Title: CTH (Cystathionine gamma-lyase), Sus scrofa

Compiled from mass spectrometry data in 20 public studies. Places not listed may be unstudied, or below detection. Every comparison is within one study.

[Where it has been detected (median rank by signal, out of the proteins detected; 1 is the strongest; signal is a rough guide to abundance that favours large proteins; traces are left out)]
- kidney: no. 160 of 3300 (1 study)
- liver: no. 130 of 1500 (1 study)
- liver: no. 220 of 3700 (2 studies, 160 to 280)
- duodenum: no. 500 of 3500 (1 study)
- pancreas: no. 1000 of 6500 (2 studies, 200 to 1900)
- jejunum: no. 950 of 3500 (1 study)
- ileum: no. 940 of 3300 (1 study)
- stomach pylorus: no. 940 of 3000 (1 study)
- muscle satellite cells: no. 880 of 2700 (1 study)
- distal colon: no. 1200 of 3200 (1 study)
- cecum: no. 1200 of 3500 (1 study)
- anterior pituitary cells: no. 1700 of 6400 (1 study)
- pancreatic ductal organoids: no. 2000 of 8300 (1 study)
- jejunum: no. 880 of 1300 (1 study)
- IPEC-J2 cells: no. 1100 of 2000 (1 study)
- adenohypophysis: no. 1300 of 2600 (1 study)
- endometrium: no. 1900 of 5100 (1 study)
- IPEC-J2 cells (Sus scrofa with Salmonella enterica): no. 1200 of 2100 (1 study)
- proximal colon: no. 1900 of 3500 (1 study)
- cerebral cortex: no. 2300 of 4600 (1 study)

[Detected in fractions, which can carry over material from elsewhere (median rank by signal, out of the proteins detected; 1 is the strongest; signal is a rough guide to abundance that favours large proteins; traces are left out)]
- liver, cytosol: no. 64 of 1300 (1 study)
- kidney, cytosol: no. 97 of 1600 (1 study)
- seminal plasma, extracellular vesicles: no. 270 of 1700 (2 studies, 230 to 310)
- liver, microsomes: no. 280 of 1600 (1 study)
- liver, microsomes: no. 320 of 1800 (1 study)

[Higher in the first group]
- antioxidant supplementation vs none, both on mycotoxin-contaminated diet, in cytosolic fraction of kidney from weaned piglets: 1.6x (n=4)

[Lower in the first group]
- postnatal day 3 vs adult, in liver microsomes of Göttingen minipigs: 1.5x (n=4)
- postnatal day 1 vs adult, in liver microsomes of Göttingen minipigs: 1.9x (n=4)
- gestational day 108 vs adult, in liver microsomes of Göttingen minipigs: 2.2x (n=4)